== asnS (Asparagine--tRNA ligase) in Staphylococcus aureus ==

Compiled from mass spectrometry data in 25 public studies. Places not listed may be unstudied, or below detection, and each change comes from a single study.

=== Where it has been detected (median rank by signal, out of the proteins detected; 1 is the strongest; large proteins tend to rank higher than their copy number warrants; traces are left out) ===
cultured cells; #120 of 1300 (20 studies, middle half 110 to 150)

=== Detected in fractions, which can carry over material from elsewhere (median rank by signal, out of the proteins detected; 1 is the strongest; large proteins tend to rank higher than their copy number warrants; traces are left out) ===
cultured cells, insoluble fraction; #120 of 600 (1 study)
cultured cells, cell surface; #170 of 660 (2 studies, 160 to 180)
cultured cells, culture medium; #230 of 990 (2 studies, 160 to 300)

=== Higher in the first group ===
Staphylococcus aureus JE2 (MRSA) cultures grown on agar; growth in milk vs growth on bovine serum: 2.1x (n=5)

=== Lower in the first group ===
secreted proteins (TCA-precipitated culture supernatant) of Staphylococcus aureus USA300 LAC grown in TSB for 5 h; xdrA mutant vs wild type, mid-exponential phase (5 h): 1.6x (n=3)
S. aureus Newman cultured in TSB; crizotinib (0.5x MIC, 1 h) vs untreated: 1.7x (n=3)
S. aureus Newman cultured in TSB; crizotinib (0.5x MIC, 2 h) vs untreated: 2x (n=3)
Staphylococcus aureus USA300 JE2 strains grown in Mueller-Hinton broth; monensin-resistant mutant 2 vs susceptible parent strain: 5.4x (n=2)
secreted proteins from Staphylococcus aureus USA300 LAC cultures grown in TSB; 6 h vs 3 h of growth: 1.9x (n=4)
secreted proteins from Staphylococcus aureus USA300 LAC cultures grown in TSB; 16 h vs 3 h of growth: 5.2x (n=4)